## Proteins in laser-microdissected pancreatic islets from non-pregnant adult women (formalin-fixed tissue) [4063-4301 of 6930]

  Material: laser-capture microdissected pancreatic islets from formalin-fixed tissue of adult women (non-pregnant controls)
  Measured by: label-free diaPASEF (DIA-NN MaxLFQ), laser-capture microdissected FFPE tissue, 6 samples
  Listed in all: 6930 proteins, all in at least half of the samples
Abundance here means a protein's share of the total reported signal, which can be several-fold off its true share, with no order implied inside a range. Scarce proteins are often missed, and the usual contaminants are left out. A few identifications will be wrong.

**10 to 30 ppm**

| Gene | Protein |
| --- | --- |
| A1BG | Alpha-1B-glycoprotein |
| ACAD11 | Acyl-CoA dehydrogenase family member 11 |
| ACSM3 | Acyl-coenzyme A synthetase ACSM3, mitochondrial |
| ADH1C | Alcohol dehydrogenase 1C |
| AKAP13 | A-kinase anchor protein 13 |
| ANAPC1 | Anaphase-promoting complex subunit 1 |
| ANK2 | Ankyrin-2 |
| ANO10 | Anoctamin-10 |
| APOD | Apolipoprotein D |
| ARHGAP35 | Rho GTPase-activating protein 35 |
| ARID1B | AT-rich interactive domain-containing protein 1B |
| ATG16L1 | Autophagy-related protein 16-1 |
| AUP1 | Lipid droplet-regulating VLDL assembly factor AUP1 |
| BAG1 | BAG family molecular chaperone regulator 1 |
| BAIAP2 | BAR/IMD domain-containing adapter protein 2 |
| BAK1 | Bcl-2 homologous antagonist/killer |
| BCKDHB | 2-oxoisovalerate dehydrogenase subunit beta, mitochondrial |
| BRAT1 | Integrator complex assembly factor BRAT1 |
| BRK1 | Protein BRICK1 |
| BSDC1 | BSD domain-containing protein 1 |
| C19orf25 | UPF0449 protein C19orf25 |
| CAMSAP3 | Calmodulin-regulated spectrin-associated protein 3 |
| CASKIN2 | Caskin-2 |
| CASP7 | Caspase-7 |
| CCDC43 | Coiled-coil domain-containing protein 43 |
| CD44 | CD44 antigen |
| CDC16 | Cell division cycle protein 16 homolog |
| CDC23 | Cell division cycle protein 23 homolog |
| CDC42BPA | Serine/threonine-protein kinase MRCK alpha |
| CDC42EP1 | Cdc42 effector protein 1 |
| CDKN1B | Cyclin-dependent kinase inhibitor 1B |
| CEACAM1 | Cell adhesion molecule CEACAM1 |
| CHD3 | Chromodomain-helicase-DNA-binding protein 3 |
| CHLSN | Protein cholesin |
| CHN1 | N-chimaerin |
| CHUK | Inhibitor of nuclear factor kappa-B kinase subunit alpha |
| CLASP1 | CLIP-associating protein 1 |
| CLIP2 | CAP-Gly domain-containing linker protein 2 |
| CNRIP1 | CB1 cannabinoid receptor-interacting protein 1 |
| COQ10B | Coenzyme Q-binding protein COQ10 homolog B, mitochondrial |
| CPOX | Oxygen-dependent coproporphyrinogen-III oxidase, mitochondrial |
| CRTC1 | CREB-regulated transcription coactivator 1 |
| CRYAB | Alpha-crystallin B chain |
| CUX1 | Protein CASP |
| CYP2U1 | Cytochrome P450 2U1 |
| DEGS1 | Sphingolipid delta(4)-desaturase DES1 |
| DICER1 | Endoribonuclease Dicer |
| DMD | Dystrophin |
| DNAJB4 | DnaJ homolog subfamily B member 4 |
| DYM | Dymeclin |
| EHD3 | EH domain-containing protein 3 |
| ELAC2 | Zinc phosphodiesterase ELAC protein 2 |
| ELMO2 | Engulfment and cell motility protein 2 |
| EP300 | Histone acetyltransferase p300 |
| FADS2 | Acyl-CoA 6-desaturase |
| FBXL8 | F-box/LRR-repeat protein 8 |
| FCGRT | IgG receptor FcRn large subunit p51 |
| FGD4 | FYVE, RhoGEF and PH domain-containing protein 4 |
| FITM2 | Acyl-coenzyme A diphosphatase FITM2 |
| FLAD1 | FAD synthase |
| FXN | Frataxin, mitochondrial |
| GCFC2 | Intron Large complex component GCFC2 |
| GCNT1 | Beta-1,3-galactosyl-O-glycosyl-glycoprotein beta-1,6-N-acetylglucosaminyltransferase |
| GDPD1 | Lysophospholipase D GDPD1 |
| GEMIN5 | Gem-associated protein 5 |
| GFOD2 | Glucose-fructose oxidoreductase domain-containing protein 2 |
| GLMN | Glomulin |
| GLS2 | Glutaminase liver isoform, mitochondrial |
| GLTP | Glycolipid transfer protein |
| GMFG | Glia maturation factor gamma |
| GPAT3 | Glycerol-3-phosphate acyltransferase 3 |
| GUCY1B1 | Guanylate cyclase soluble subunit beta-1 |
| HACD2 | Very-long-chain (3R)-3-hydroxyacyl-CoA dehydratase 2 |
| HEATR3 | HEAT repeat-containing protein 3 |
| HHATL | Protein-cysteine N-palmitoyltransferase HHAT-like protein |
| HLTF | Helicase-like transcription factor |
| HNF1B | Hepatocyte nuclear factor 1-beta |
| HOOK3 | Protein Hook homolog 3 |
| HSD17B2 | 17-beta-hydroxysteroid dehydrogenase type 2 |
| IGF1R | Insulin-like growth factor 1 receptor |
| IGSF1 | Immunoglobulin superfamily member 1 |
| IMPDH1 | Inosine-5'-monophosphate dehydrogenase 1 |
| INPP5K | Inositol polyphosphate 5-phosphatase K |
| INSR | Insulin receptor |
| INTS12 | Integrator complex subunit 12 |
| INTS2 | Integrator complex subunit 2 |
| ISCA2 | Iron-sulfur cluster assembly 2 homolog, mitochondrial |
| JMJD6 | Bifunctional arginine demethylase and lysyl-hydroxylase JMJD6 |
| JMJD8 | JmjC domain-containing protein 8 |
| KANK3 | KN motif and ankyrin repeat domain-containing protein 3 |
| KBTBD11 | Kelch repeat and BTB domain-containing protein 11 |
| KIF13A | Kinesin-like protein KIF13A |
| LARP4 | La-related protein 4 |
| LARP7 | La-related protein 7 |
| LAS1L | Ribosomal biogenesis protein LAS1L |
| LIMCH1 | LIM and calponin homology domains-containing protein 1 |
| LRCH4 | Leucine-rich repeat and calponin homology domain-containing protein 4 |
| LRP11 | Low-density lipoprotein receptor-related protein 11 |
| MACO1 | Macoilin |
| MAGED4 | Melanoma-associated antigen D4 |
| MAP3K4 | Mitogen-activated protein kinase kinase kinase 4 |
| MAP7D1 | MAP7 domain-containing protein 1 |
| MARCHF5 | E3 ubiquitin-protein ligase MARCHF5 |
| MARS2 | Methionine--tRNA ligase, mitochondrial |
| MBOAT2 | Membrane-bound glycerophospholipid O-acyltransferase 2 |
| MED15 | Mediator of RNA polymerase II transcription subunit 15 |
| METRN | Meteorin |
| METTL14 | N(6)-adenosine-methyltransferase non-catalytic subunit METTL14 |
| MICU1 | Calcium uptake protein 1, mitochondrial |
| MIX23 | Protein MIX23 |
| MLXIPL | Carbohydrate-responsive element-binding protein |
| MMRN1 | Multimerin-1 |
| MMTAG2 | Multiple myeloma tumor-associated protein 2 |
| MRPL44 | Large ribosomal subunit protein mL44 |
| MRPL48 | Large ribosomal subunit protein mL48 |
| MRPL49 | Large ribosomal subunit protein mL49 |
| MRPS17 | Small ribosomal subunit protein uS17m |
| MRPS18A | Large ribosomal subunit protein mL66 |
| MRPS25 | Small ribosomal subunit protein mS25 |
| MSH3 | DNA mismatch repair protein Msh3 |
| MSTO1 | Protein misato homolog 1 |
| MTMR12 | Myotubularin-related protein 12 |
| MTMR6 | Phosphatidylinositol-3,5-bisphosphate 3-phosphatase MTMR6 |
| MVK | Mevalonate kinase |
| MYO5C | Unconventional myosin-Vc |
| NAA16 | N-alpha-acetyltransferase 16, NatA auxiliary subunit |
| NCBP3 | Nuclear cap-binding protein subunit 3 |
| NDRG4 | Protein NDRG4 |
| NECAB2 | N-terminal EF-hand calcium-binding protein 2 |
| NEURL1 | E3 ubiquitin-protein ligase NEURL1 |
| NFKB2 | Nuclear factor NF-kappa-B p100 subunit |
| NOB1 | RNA-binding protein NOB1 |
| NOL6 | Nucleolar protein 6 |
| NOSIP | Nitric oxide synthase-interacting protein |
| NPNT | Nephronectin |
| NR3C1 | Glucocorticoid receptor |
| NSUN7 | Putative methyltransferase NSUN7 |
| NUMB | Protein numb homolog |
| OAS3 | 2'-5'-oligoadenylate synthase 3 |
| OCLN | Occludin |
| OGFR | Opioid growth factor receptor |
| OPLAH | 5-oxoprolinase |
| OSBPL2 | Oxysterol-binding protein-related protein 2 |
| PAAF1 | Proteasomal ATPase-associated factor 1 |
| PACSIN3 | Protein kinase C and casein kinase substrate in neurons protein 3 |
| PAIP2B | Polyadenylate-binding protein-interacting protein 2B |
| PAK1IP1 | p21-activated protein kinase-interacting protein 1 |
| PDCL | Phosducin-like protein |
| PDE5A | cGMP-specific 3',5'-cyclic phosphodiesterase |
| PHC2 | Polyhomeotic-like protein 2 |
| PIGU | GPI-anchor transamidase component PIGU |
| PIN4 | Peptidyl-prolyl cis-trans isomerase NIMA-interacting 4 |
| POGZ | Pogo transposable element with ZNF domain |
| POLD1 | DNA polymerase delta catalytic subunit |
| PPIL3 | Peptidyl-prolyl cis-trans isomerase-like 3 |
| PPP1R13L | RelA-associated inhibitor |
| PPP1R3E | Protein phosphatase 1 regulatory subunit 3E |
| PPP2R5B | Serine/threonine-protein phosphatase 2A 56 kDa regulatory subunit beta isoform |
| PPP4R3A | Serine/threonine-protein phosphatase 4 regulatory subunit 3A |
| PPY | Pancreatic polypeptide prohormone |
| PRKCD | Protein kinase C delta type |
| PRMT6 | Protein arginine N-methyltransferase 6 |
| PRPF39 | Pre-mRNA-processing factor 39 |
| PSMD10 | 26S proteasome non-ATPase regulatory subunit 10 |
| PSMG2 | Proteasome assembly chaperone 2 |
| PTPMT1 | Phosphatidylglycerophosphatase and protein-tyrosine phosphatase 1 |
| PUDP | Pseudouridine-5'-phosphatase |
| PUS7 | Pseudouridylate synthase 7 homolog |
| PYCR3 | Pyrroline-5-carboxylate reductase 3 |
| RAI14 | Ankycorbin |
| RANBP10 | Ran-binding protein 10 |
| RASA1 | Ras GTPase-activating protein 1 |
| RBBP6 | E3 ubiquitin-protein ligase RBBP6 |
| RBM26 | RNA-binding protein 26 |
| RCOR1 | REST corepressor 1 |
| RFX1 | MHC class II regulatory factor RFX1 |
| RGL3 | Ral guanine nucleotide dissociation stimulator-like 3 |
| RPL7L1 | Ribosomal protein uL30-like |
| RPTOR | Regulatory-associated protein of mTOR |
| S100A13 | Protein S100-A13 |
| SARAF | Store-operated calcium entry-associated regulatory factor |
| SDC2 | Syndecan-2 |
| SDHAF1 | Succinate dehydrogenase assembly factor 1, mitochondrial |
| SDR39U1 | Epimerase family protein SDR39U1 |
| SERPINE2 | Glia-derived nexin |
| SFT2D3 | Vesicle transport protein SFT2C |
| SGSM2 | Small G protein signaling modulator 2 |
| SHROOM2 | Protein Shroom2 |
| SIDT1 | SID1 transmembrane family member 1 |
| SIDT2 | SID1 transmembrane family member 2 |
| SIRT2 | NAD-dependent protein deacetylase sirtuin-2 |
| SLC6A17 | Sodium-dependent neutral amino acid transporter SLC6A17 |
| SMAD5 | Mothers against decapentaplegic homolog 5 |
| SMN1 | Survival motor neuron protein |
| SNX15 | Sorting nexin-15 |
| SNX29 | Sorting nexin-29 |
| SREK1 | Splicing regulatory glutamine/lysine-rich protein 1 |
| SRRM1 | Serine/arginine repetitive matrix protein 1 |
| SSH3 | Protein phosphatase Slingshot homolog 3 |
| ST3GAL1 | CMP-N-acetylneuraminate-beta-galactosamide-alpha-2,3-sialyltransferase 1 |
| STK26 | Serine/threonine-protein kinase 26 |
| STS | Steryl-sulfatase |
| SUDS3 | Sin3 histone deacetylase corepressor complex component SDS3 |
| SYNE1 | Nesprin-1 |
| SYT16 | Synaptotagmin-16 |
| TAB1 | TGF-beta-activated kinase 1 and MAP3K7-binding protein 1 |
| TACO1 | Translational activator of cytochrome c oxidase 1 |
| TARS3 | Threonine--tRNA ligase 2, cytoplasmic |
| TATDN1 | Deoxyribonuclease TATDN1 |
| TBCEL | Tubulin-specific chaperone cofactor E-like protein |
| TFB1M | Dimethyladenosine transferase 1, mitochondrial |
| TIMP3 | Metalloproteinase inhibitor 3 |
| TMEM177 | Transmembrane protein 177 |
| TMEM70 | Transmembrane protein 70, mitochondrial |
| TMTC3 | Protein O-mannosyl-transferase TMTC3 |
| TNFAIP2 | Tumor necrosis factor alpha-induced protein 2 |
| TOMM7 | Mitochondrial import receptor subunit TOM7 homolog |
| TPST2 | Protein-tyrosine sulfotransferase 2 |
| TRAF2 | TNF receptor-associated factor 2 |
| TRMT2A | tRNA (uracil-5-)-methyltransferase homolog A |
| TRMU | Mitochondrial tRNA-specific 2-thiouridylase 1 |
| TSC2 | Tuberin |
| TSSC4 | U5 small nuclear ribonucleoprotein TSSC4 |
| TUBGCP4 | Gamma-tubulin complex component 4 |
| TYK2 | Non-receptor tyrosine-protein kinase TYK2 |
| UBAC1 | Ubiquitin-associated domain-containing protein 1 |
| UPF3B | Regulator of nonsense transcripts 3B |
| URM1 | Ubiquitin-related modifier 1 |
| USP4 | Ubiquitin carboxyl-terminal hydrolase 4 |
| VPS50 | Syndetin |
| VSNL1 | Visinin-like protein 1 |
| WDFY1 | WD repeat and FYVE domain-containing protein 1 |
| YY1 | Transcriptional repressor protein YY1 |
| ZBTB20 | Zinc finger and BTB domain-containing protein 20 |
| ZDHHC17 | Palmitoyltransferase ZDHHC17 |
| ZMYND8 | MYND-type zinc finger-containing chromatin reader ZMYND8 |
| ZNF185 | Zinc finger protein 185 |
| ZNF598 | E3 ubiquitin-protein ligase ZNF598 |
| ZZEF1 | Zinc finger ZZ-type and EF-hand domain-containing protein 1 |